## Bos taurus TCAF2, TRPM8 channel-associated factor 2

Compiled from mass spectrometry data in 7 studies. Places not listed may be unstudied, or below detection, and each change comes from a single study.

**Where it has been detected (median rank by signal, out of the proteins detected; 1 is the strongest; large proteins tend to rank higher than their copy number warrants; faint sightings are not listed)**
submandibular gland | rank 350 of 3100 (1 study)
blastocyst | rank 630 of 2300 (1 study)
embryo | rank 690 of 1700 (1 study)
kidney | rank 3300 of 5200 (1 study)

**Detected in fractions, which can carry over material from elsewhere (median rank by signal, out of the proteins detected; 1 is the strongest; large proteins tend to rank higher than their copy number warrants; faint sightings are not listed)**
uterine fluid, extracellular vesicles | rank 600 of 2100 (1 study)

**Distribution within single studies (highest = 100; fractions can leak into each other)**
oviduct decellularized extracellular matrix 100, endometrium decellularized extracellular matrix 83, ovarian cortex decellularized extracellular matrix 39, ovarian medulla decellularized extracellular matrix 36

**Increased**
conventional differentiation medium vs undifferentiated myoblasts in myoblast medium [primary bovine myoblast lines derived from skeletal muscle and expanded in culture]: 2.2× (n=2)